== CA3 Carbonic anhydrase, Oryctolagus cuniculus [G1T1V5] ==

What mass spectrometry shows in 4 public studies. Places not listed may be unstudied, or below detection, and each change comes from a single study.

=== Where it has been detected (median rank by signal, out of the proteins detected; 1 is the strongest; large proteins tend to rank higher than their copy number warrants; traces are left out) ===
- liver (Oryctolagus cuniculus with Rabbit haemorrhagic disease virus) [rank 32 of 1200 (1 study)]
- liver [rank 35 of 800 (3 studies, 16 to 75)]
- heart left ventricle [rank 1100 of 4300 (1 study)]